Title: CAALFM_C114090WA (10 kDa heat shock protein, mitochondrial), Candida albicans [A0A1D8PFU8]

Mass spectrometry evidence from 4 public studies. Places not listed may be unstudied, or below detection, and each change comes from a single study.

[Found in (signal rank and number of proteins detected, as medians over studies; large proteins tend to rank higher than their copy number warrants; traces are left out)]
- cultured cells	#240 of 3600 (3 studies, 180 to 320)

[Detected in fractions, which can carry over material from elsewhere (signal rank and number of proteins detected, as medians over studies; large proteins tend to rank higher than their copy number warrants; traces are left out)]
- cultured cells, mitochondria	#290 of 2000 (1 study)

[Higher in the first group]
- Candida albicans SC5314 cells | YNB-NAG vs YNB minimal medium | 1.9x (n=4)